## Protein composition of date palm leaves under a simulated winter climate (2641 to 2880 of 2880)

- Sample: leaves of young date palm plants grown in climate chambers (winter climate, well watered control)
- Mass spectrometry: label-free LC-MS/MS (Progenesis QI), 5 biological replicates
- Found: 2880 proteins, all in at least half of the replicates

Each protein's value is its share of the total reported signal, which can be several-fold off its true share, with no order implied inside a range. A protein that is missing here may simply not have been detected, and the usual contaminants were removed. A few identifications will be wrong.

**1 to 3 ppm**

| gene or accession | protein name |
| --- | --- |
| XP_008775055.1 | coronatine-insensitive protein homolog 1b-like |
| XP_008775160.1 | cytochrome b-c1 complex subunit Rieske-4, mitochondrial-like |
| XP_008775175.1 | glutamate--tRNA ligase, cytoplasmic |
| XP_008775176.1 | LOW QUALITY PROTEIN: DEAD-box ATP-dependent RNA helicase 50 |
| XP_008775504.1 | germin-like protein 3-8 |
| XP_008775564.1 | glycine-rich cell wall structural protein-like |
| XP_008775688.1 | 60S ribosomal protein L19-3-like |
| XP_008776624.1 | glucan endo-1,3-beta-glucosidase 6-like |
| XP_008776915.1 | pyruvate kinase 1, cytosolic-like isoform X1 |
| XP_008777137.1 | NAD(P)H dehydrogenase (quinone) FQR1 |
| XP_008777721.1 | cellulose synthase-like protein G2 isoform X1 |
| XP_008778078.1 | probable galactinol--sucrose galactosyltransferase 2 |
| XP_008778203.1 | (+)-neomenthol dehydrogenase-like |
| XP_008778259.1 | LOW QUALITY PROTEIN: protein TRIGALACTOSYLDIACYLGLYCEROL 4, chloroplastic-like |
| XP_008778475.1 | uncharacterized protein LOC103698260 |
| XP_008778753.1 | chalcone synthase 3-like |
| XP_008778851.1 | S-linalool synthase-like |
| XP_008779044.2 | annexin D4-like |
| XP_008779172.1 | protein BTR1-like |
| XP_008779223.1 | uncharacterized protein LOC103698952 isoform X1 |
| XP_008779526.1 | dynamin-2A-like |
| XP_008779732.1 | eukaryotic translation initiation factor 3 subunit C-like |
| XP_008779907.1 | UPF0481 protein At3g47200-like |
| XP_008780424.1 | LOW QUALITY PROTEIN: protein BOBBER 1-like |
| XP_008780879.1 | 1,4-alpha-glucan-branching enzyme 3, chloroplastic/amyloplastic isoform X1 |
| XP_008781083.1 | GTP-binding protein SAR1A |
| XP_008781448.1 | COP9 signalosome complex subunit 8-like |
| XP_008781508.1 | ammonium transporter 3 member 1-like |
| XP_008781833.1 | plasma membrane ATPase 4 |
| XP_008781938.1 | AP-1 complex subunit gamma-2-like isoform X1 |
| XP_008782296.1 | protein SUPPRESSOR OF K(+) TRANSPORT GROWTH DEFECT 1-like |
| XP_008782808.1 | 26S proteasome non-ATPase regulatory subunit 1 homolog A-like isoform X1 |
| XP_008783053.1 | trafficking protein particle complex subunit 6B-like |
| XP_008783119.1 | trans-resveratrol di-O-methyltransferase-like isoform X1 |
| XP_008783398.1 | probable alkaline/neutral invertase D |
| XP_008784504.1 | UDP-glucuronic acid decarboxylase 6-like |
| XP_008784706.1 | regulator of nonsense transcripts 1 homolog |
| XP_008784930.1 | UPF0261 protein y4oU isoform X1 |
| XP_008785437.1 | uncharacterized protein LOC103704067 |
| XP_008785826.1 | S-adenosylmethionine synthase 3 |
| XP_008786531.1 | pyruvate kinase 1, cytosolic-like |
| XP_008786797.1 | proteasome subunit alpha type-3-like |
| XP_008786801.1 | COP9 signalosome complex subunit 2 isoform X1 |
| XP_008786823.1 | transcription factor TGA2-like isoform X1 |
| XP_008786931.1 | UPF0613 protein PB24D3.06c-like isoform X1 |
| XP_008787030.1 | AT-hook motif nuclear-localized protein 10-like |
| XP_008787591.1 | sanguinarine reductase |
| XP_008787847.1 | 40S ribosomal protein S3-3-like |
| XP_008788272.1 | tryptophan--tRNA ligase, cytoplasmic-like |
| XP_008788327.1 | ras-related protein RABC2a-like |
| XP_008788510.1 | eukaryotic translation initiation factor 2 subunit beta |
| XP_008788601.1 | proteasome-associated protein ECM29 homolog |
| XP_008788670.1 | callose synthase 10 |
| XP_008789458.1 | carboxyl-terminal-processing peptidase 2, chloroplastic isoform X1 |
| XP_008789499.1 | beta-adaptin-like protein C |
| XP_008790096.1 | sucrose-phosphatase 2-like isoform X1 |
| XP_008790156.1 | eukaryotic translation initiation factor isoform X2 |
| XP_008791802.1 | uncharacterized protein LOC103708581 isoform X1 |
| XP_008792549.1 | zinc finger protein VAR3, chloroplastic-like |
| XP_008794244.1 | uncharacterized protein LOC103710345 |
| XP_008794427.1 | probable alpha,alpha-trehalose-phosphate synthase |
| XP_008794462.1 | U-box domain-containing protein 44-like |
| XP_008794647.1 | adenosylhomocysteinase-like |
| XP_008795052.1 | LOW QUALITY PROTEIN: chloroplast processing peptidase |
| XP_008796386.1 | 60S ribosomal protein L18a-like |
| XP_008796647.1 | uncharacterized protein LOC103712049 |
| XP_008796901.1 | phosphoglycerate mutase-like protein AT74H isoform X1 |
| XP_008796947.1 | vesicle-associated protein 1-1 |
| XP_008797246.1 | protein transport protein SEC23 |
| XP_008797462.1 | GTP-binding protein SAR1A-like |
| XP_008797767.2 | LOW QUALITY PROTEIN: venom phosphodiesterase 2-like |
| XP_008797813.1 | uncharacterized protein LOC103712894 isoform X1 |
| XP_008798443.1 | glutamate synthase 1 |
| XP_008798551.1 | non-specific lipid-transfer protein 1-like |
| XP_008798727.1 | D-lactate dehydrogenase [cytochrome], mitochondrial, partial |
| XP_008799958.1 | hydroxyphenylpyruvate reductase-like |
| XP_008800298.1 | germin-like protein 5-1 |
| XP_008800323.1 | rubredoxin |
| XP_008801004.1 | 2-alkenal reductase (NADP(+)-dependent)-like |
| XP_008801227.1 | probable fatty acyl-CoA reductase 4 |
| XP_008802454.1 | RAN GTPase-activating protein 2-like |
| XP_008802554.1 | 5'-methylthioadenosine/S-adenosylhomocysteine nucleosidase 2-like |
| XP_008803002.1 | probable inactive receptor kinase At5g58300 |
| XP_008803259.1 | protein-ribulosamine 3-kinase, chloroplastic-like isoform X2 |
| XP_008803356.1 | protein transport protein SEC31 homolog B-like |
| XP_008803401.1 | 17.4 kDa class III heat shock protein |
| XP_008803712.1 | leucine aminopeptidase 2, chloroplastic-like |
| XP_008804612.1 | ultraviolet-B receptor UVR8 isoform X1 |
| XP_008804804.1 | golgin candidate 6 |
| XP_008805343.1 | protein argonaute 4B-like isoform X1 |
| XP_008805979.1 | ATP-dependent zinc metalloprotease FTSH 12, chloroplastic |
| XP_008806810.1 | putative cis-zeatin O-glucosyltransferase |
| XP_008807051.1 | probable inactive ATP-dependent zinc metalloprotease FTSHI 2, chloroplastic |
| XP_008808181.1 | V-type proton ATPase subunit C-like |
| XP_008808725.1 | HIPL1 protein-like |
| XP_008809156.1 | probable calcium-binding protein CML18 |
| XP_008809587.1 | putative oxidoreductase TDA3 |
| XP_008809918.1 | brefeldin A-inhibited guanine nucleotide-exchange protein 5 |
| XP_008809996.1 | nuclear cap-binding protein subunit 2 |
| XP_008810004.1 | plasma membrane ATPase |
| XP_008810007.1 | COP9 signalosome complex subunit 5b-like |
| XP_008810117.1 | uncharacterized protein P11E10.01 |
| XP_008810250.1 | 4-alpha-glucanotransferase DPE1, chloroplastic/amyloplastic |
| XP_008810404.1 | tryptophan--tRNA ligase, cytoplasmic-like isoform X1 |
| XP_008810668.1 | alanine--tRNA ligase-like |
| XP_008811726.1 | LOW QUALITY PROTEIN: ABC transporter C family member 8 |
| XP_008811907.1 | uncharacterized protein At4g28440-like |
| XP_008812935.1 | plant UBX domain-containing protein 8-like |
| XP_008813240.1 | thioredoxin H4-1-like |
| XP_008813615.1 | uncharacterized protein LOC103724202, partial |
| XP_008813774.1 | protein HEAT-STRESS-ASSOCIATED 32 |
| XP_008813783.1 | 2-alkenal reductase (NADP(+)-dependent)-like |
| XP_017695819.1 | LOW QUALITY PROTEIN: hydroquinone glucosyltransferase-like |
| XP_017695977.1 | WD repeat-containing protein 48-like |
| XP_017696624.1 | probable serine/threonine-protein kinase At5g41260 |
| XP_017697642.1 | probable inorganic phosphate transporter 1-4 |
| XP_017699799.1 | probable cadmium/zinc-transporting ATPase HMA1, chloroplastic isoform X1 |

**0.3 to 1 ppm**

| id | description |
| --- | --- |
| XP_008775302.1 | granule-bound starch synthase 1, chloroplastic/amyloplastic |
| XP_008775941.1 | LOW QUALITY PROTEIN: indole-3-acetaldehyde oxidase-like |
| XP_008776267.1 | UDP-glycosyltransferase 88B1-like |
| XP_008776327.1 | ruvB-like protein 1 |
| XP_008776574.1 | 40S ribosomal protein S25-like |
| XP_008777432.1 | uncharacterized protein LOC103697371 |
| XP_008777537.1 | ATP-dependent zinc metalloprotease FTSH 5, mitochondrial-like isoform X1 |
| XP_008778240.1 | ubiquitin fusion degradation protein 1 homolog isoform X1 |
| XP_008778300.1 | 50S ribosomal protein L1, chloroplastic-like |
| XP_008778916.1 | probable aquaporin PIP1-2 |
| XP_008778982.1 | oligouridylate-binding protein 1-like |
| XP_008779063.1 | pto-interacting protein 1-like |
| XP_008780016.1 | dehydrogenase/reductase SDR family member 13-like isoform X1 |
| XP_008780845.1 | UBP1-associated protein 2B-like isoform X1 |
| XP_008780969.1 | uncharacterized protein LOC103700860 |
| XP_008782050.1 | probable acyl-activating enzyme 17, peroxisomal |
| XP_008782164.1 | heat shock 22 kDa protein, mitochondrial-like |
| XP_008782766.1 | transcription factor Pur-alpha 1-like |
| XP_008782989.1 | glucose-1-phosphate adenylyltransferase small subunit, chloroplastic/amyloplastic |
| XP_008783128.1 | guanylate-binding protein 2-like |
| XP_008783369.1 | FT-interacting protein 1-like |
| XP_008783703.1 | uncharacterized protein LOC103702865 isoform X1 |
| XP_008783897.1 | protein DJ-1 homolog B-like |
| XP_008784139.1 | transcription factor VIP1-like |
| XP_008784550.1 | tryptophan synthase beta chain 1 |
| XP_008784865.1 | 40S ribosomal protein S2-3-like |
| XP_008785477.1 | uncharacterized protein LOC103704105 |
| XP_008786717.1 | probable histone-arginine methyltransferase CARM1 |
| XP_008786853.1 | LOW QUALITY PROTEIN: dual specificity protein phosphatase 12-like |
| XP_008787887.1 | transmembrane 9 superfamily member 3-like isoform X1 |
| XP_008787931.1 | phosphoenolpyruvate carboxylase 4 |
| XP_008788034.1 | ethanolamine-phosphate cytidylyltransferase-like |
| XP_008788335.1 | ras-related protein RABA2a-like |
| XP_008788527.1 | protein FATTY ACID EXPORT 3, chloroplastic-like |
| XP_008788765.1 | dynamin-2A-like isoform X1 |
| XP_008792036.1 | phospholipase D alpha 1 |
| XP_008792208.1 | uncharacterized protein LOC103708880 |
| XP_008792800.1 | ERBB-3 BINDING PROTEIN 1 |
| XP_008793445.1 | nuclear pore complex protein NUP50A |
| XP_008795254.1 | prohibitin-1, mitochondrial-like |
| XP_008795301.1 | far upstream element-binding protein 2-like isoform X1 |
| XP_008795928.1 | LOW QUALITY PROTEIN: 40S ribosomal protein S24-1-like |
| XP_008796079.1 | AT-hook motif nuclear-localized protein 10-like |
| XP_008796202.1 | inactive beta-amylase 9 |
| XP_008796756.2 | LOW QUALITY PROTEIN: uncharacterized protein LOC103712117 |
| XP_008796915.1 | leucine-rich repeat extensin-like protein 4 |
| XP_008797533.1 | probable NADH dehydrogenase [ubiquinone] 1 alpha subcomplex subunit 5, mitochondrial |
| XP_008798628.1 | short-chain dehydrogenase reductase 4-like |
| XP_008798952.1 | cytosolic enolase 3 |
| XP_008799242.1 | GTP-binding protein SAR1A-like |
| XP_008799762.1 | ATP-dependent 6-phosphofructokinase 3-like |
| XP_008800507.1 | cystathionine gamma-synthase 1, chloroplastic-like |
| XP_008801517.1 | coatomer subunit beta-1-like |
| XP_008802014.1 | protein TIC 20-II, chloroplastic |
| XP_008802195.1 | probable LRR receptor-like serine/threonine-protein kinase At5g10290 isoform X1 |
| XP_008803985.1 | 3-phosphoshikimate 1-carboxyvinyltransferase 2-like |
| XP_008804398.1 | protein argonaute 1B-like |
| XP_008805012.1 | UPF0051 protein in atpA 3'region-like |
| XP_008805523.1 | photosystem I reaction center subunit V, chloroplastic-like |
| XP_008805875.1 | acyl-coenzyme A thioesterase 13-like |
| XP_008806302.1 | proteasome subunit beta type-3 |
| XP_008806600.1 | SKP1-like protein 1A |
| XP_008806892.1 | outer envelope pore protein 24B, chloroplastic-like |
| XP_008806978.1 | non-lysosomal glucosylceramidase |
| XP_008807097.1 | uncharacterized protein LOC103719566 isoform X1 |
| XP_008807456.1 | uncharacterized protein LOC103719821 isoform X1 |
| XP_008808085.1 | G-type lectin S-receptor-like serine/threonine-protein kinase LECRK3 |
| XP_008808598.1 | ubiquitin carboxyl-terminal hydrolase 12-like isoform X1 |
| XP_008808737.1 | L-lactate dehydrogenase B |
| XP_008809956.1 | polyphenol oxidase I, chloroplastic-like |
| XP_008810203.1 | 60S ribosomal protein L19-3 |
| XP_008810398.1 | serine/threonine protein phosphatase 2A 55 kDa regulatory subunit B beta isoform-like isoform X1 |
| XP_008810663.1 | chaperone protein ClpB1 |
| XP_008810847.1 | eukaryotic translation initiation factor 2 subunit beta-like |
| XP_008811045.1 | flavonol 3-sulfotransferase-like |
| XP_008811199.1 | proteasome subunit alpha type-2-A-like |
| XP_008812681.1 | probable methionine--tRNA ligase |
| XP_008812836.1 | YTH domain-containing family protein 2-like |
| XP_017697036.1 | LOW QUALITY PROTEIN: transmembrane 9 superfamily member 7-like |
| XP_017698161.1 | importin subunit beta-1-like |
| XP_017699319.1 | annexin D2-like |
| XP_017699608.1 | cytochrome P450 89A2-like isoform X2 |
| XP_017700246.1 | acylphosphatase |
| XP_017700390.1 | LOW QUALITY PROTEIN: protein TSS |
| XP_017700438.1 | dolichyl-diphosphooligosaccharide--protein glycosyltransferase subunit 2-like isoform X1 |
| XP_017700734.1 | ATPase family AAA domain-containing protein 1-B-like isoform X1 |
| XP_017701022.1 | pleiotropic drug resistance protein 2-like |
| XP_017701052.1 | putative transcription elongation factor SPT5 homolog 1 |
| XP_017701269.1 | probable LRR receptor-like serine/threonine-protein kinase At1g56140 |
| XP_017701515.1 | uncharacterized protein LOC103720519 |
| YP_003540963.1 | DNA-directed RNA polymerase alpha chain (chloroplast) |

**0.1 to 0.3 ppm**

| gene or accession | name |
| --- | --- |
| XP_008778642.1 | pre-mRNA cleavage factor Im 25 kDa subunit 2-like |
| XP_008782190.1 | protein CutA 1, chloroplastic |
| XP_008783551.1 | IAA-amino acid hydrolase ILR1-like 5 |
| XP_008786870.1 | cytochrome P450 98A2-like isoform X1 |
| XP_008788808.1 | protein TPR2-like |
| XP_008789115.1 | acyl-coenzyme A oxidase 4, peroxisomal-like isoform X1 |
| XP_008789193.1 | replication factor C subunit 3 |
| XP_008791284.1 | enolase |
| XP_008794743.1 | small nuclear ribonucleoprotein Sm D1-like |
| XP_008795211.1 | probable protein phosphatase 2C 11 |
| XP_008797959.1 | methionine aminopeptidase 2B-like isoform X1 |
| XP_008799598.1 | dynamin-related protein 5A |
| XP_008801805.1 | LOW QUALITY PROTEIN: allene oxide synthase 1, chloroplastic-like, partial |
| XP_008802139.1 | probable low-specificity L-threonine aldolase 1 |
| XP_008807626.1 | 5-methyltetrahydropteroyltriglutamate--homocysteine methyltransferase 2-like |
| XP_008809578.1 | serine--tRNA ligase-like |
| XP_008809944.1 | alpha-soluble NSF attachment protein-like isoform X1 |
| XP_008810926.1 | cytochrome P450 71A1-like |
| XP_008813620.1 | cytochrome P450 71A1-like |
| XP_017696597.1 | coatomer subunit alpha-3-like |
| XP_017700129.1 | uncharacterized protein LOC103715013 |

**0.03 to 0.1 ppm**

| gene or accession | protein |
| --- | --- |
| XP_008775097.1 | cinnamoyl-CoA reductase 1-like |
| XP_008775534.1 | glutamine synthetase nodule isozyme |
| XP_008776796.1 | protein TRI1-like |
| XP_008792619.1 | allene oxide synthase 1, chloroplastic-like |
| XP_008795693.1 | fasciclin-like arabinogalactan protein 7 |
| XP_008809054.1 | 40S ribosomal protein S4-like |

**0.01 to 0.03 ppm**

| gene or accession | protein |
| --- | --- |
| XP_008792949.1 | asparagine synthetase [glutamine-hydrolyzing]-like |
| XP_008804303.2 | LOW QUALITY PROTEIN: ATP synthase gamma chain 1, chloroplastic |
| XP_008805725.1 | mitochondrial outer membrane protein porin 6-like |

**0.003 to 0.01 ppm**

| id | protein |
| --- | --- |
| XP_008776181.1 | 40S ribosomal protein S14-like |
| XP_008787115.1 | MFP1 attachment factor 1-like |